== UNG1, Uracil-DNA glycosylase, Saccharomyces cerevisiae ==

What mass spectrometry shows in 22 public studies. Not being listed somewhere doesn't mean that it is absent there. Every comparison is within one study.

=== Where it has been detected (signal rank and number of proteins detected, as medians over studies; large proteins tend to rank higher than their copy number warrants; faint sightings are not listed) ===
  cultured cells | no. 2300 of 3900 (19 studies, middle half 1900 to 2500)

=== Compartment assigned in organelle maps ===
  nucleus | yeast cells

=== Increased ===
  nitrogen limitation (C/N 50) vs carbon limitation, in Saccharomyces cerevisiae chemostat cultures at dilution rate 0.2 per hour: 2x (n=2)
  2 h recovery vs YPE growth, wild type, in Saccharomyces cerevisiae cells: 1.7x (n=3)
  8 mM DTT (2 h) vs untreated, in whole-cell homogenate of Saccharomyces cerevisiae (strain SSY122) cells grown in SCD medium: 2.2x (n=3)
  2 ug/ml tunicamycin (3 h) vs untreated, in whole-cell homogenate of Saccharomyces cerevisiae (strain SSY122) cells grown in SCD medium: 1.8x (n=3)

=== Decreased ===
  ethanol vs glucose as carbon source, wild type, in Saccharomyces cerevisiae cells: quantified only in WT glucose (n=4)

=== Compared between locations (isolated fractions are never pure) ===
  Elo3-isolated ER membranes vs whole cell lysate, in Saccharomyces cerevisiae cells expressing Elo3 bait grown in SCD complete medium: 1.8x lower (n=3)
  Rtn1-isolated ER membranes vs whole cell lysate, in Saccharomyces cerevisiae cells expressing Rtn1 bait grown in SCD complete medium: 1.6x lower (n=3)